## Sus scrofa TBL3 (Transducin beta like 3) [A0A287ADD1]

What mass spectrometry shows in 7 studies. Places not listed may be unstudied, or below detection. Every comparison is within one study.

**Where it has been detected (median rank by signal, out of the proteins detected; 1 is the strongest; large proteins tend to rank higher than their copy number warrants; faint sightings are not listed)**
- granulosa cells — #850 of 3100 (1 study)
- pancreatic ductal organoids — #2100 of 8300 (1 study)
- anterior pituitary cells — #3000 of 6400 (1 study)
- pancreas — #3100 of 6500 (2 studies, 2600 to 3700)
- liver — #3600 of 5600 (1 study)

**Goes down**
- 6 months vs 0 months old, small-body Lijiang pigs — longissimus dorsi muscle of small-body Lijiang pigs — 1.6× (n=3)